# Mus musculus Ager, Advanced glycosylation end product-specific receptor

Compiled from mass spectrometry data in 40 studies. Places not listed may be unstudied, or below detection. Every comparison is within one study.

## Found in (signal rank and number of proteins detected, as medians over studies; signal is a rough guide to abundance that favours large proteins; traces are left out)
• lung | no. 32 of 5000 (22 studies, middle half 13 to 110)
• lung tumor | no. 340 of 5000 (2 studies, 190 to 480)
• liver-recruited macrophages | no. 470 of 4600 (1 study)
• bronchoalveolar lavage fluid | no. 190 of 690 (4 studies, 56 to 940)
• alveolar type 2 cells | no. 960 of 3700 (1 study)
• lung neutrophils | no. 970 of 3800 (1 study)
• lung endothelial cells | no. 480 of 900 (1 study)

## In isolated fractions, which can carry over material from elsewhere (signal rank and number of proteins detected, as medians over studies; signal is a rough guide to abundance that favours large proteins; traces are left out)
• lung, nuclear extract | no. 13 of 7400 (1 study)
• liver, nuclear extract | no. 97 of 6500 (1 study)
• lung, soluble fraction | no. 63 of 1900 (1 study)
• lung, insoluble fraction | no. 76 of 2000 (1 study)
• lung, extracellular vesicles | no. 160 of 2600 (1 study)
• lung, integral membranes | no. 150 of 2200 (1 study)

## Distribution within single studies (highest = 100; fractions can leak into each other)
• lung 100, skeletal muscle 18, heart 16, cerebellum 15, down to spleen 13
• lung 100, thymus 1, spleen 1
• lung 100

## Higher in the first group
• sorted male germ cells from mouse testis | early pachytene vs zygotene spermatocytes | 6.2× (n=3)

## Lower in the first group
• bronchoalveolar lavage fluid of mice | LPS (48 h) vs unchallenged, wild type mice | 1.7×
• bronchoalveolar lavage fluid of mice | LPS (48 h) vs unchallenged, mannose receptor knockout mice | 2.8×
• lung tissue of mice | bleomycin vs saline, in Vcan heterozygous mice | 2.8× (n=3)
• lung of adult C57BL/6J mice | bleomycin (21 days) vs PBS, in wild type | 1.6× (n=3)

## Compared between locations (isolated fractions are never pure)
• Mus musculus | lung vs kidney | quantified only in lung (n=3)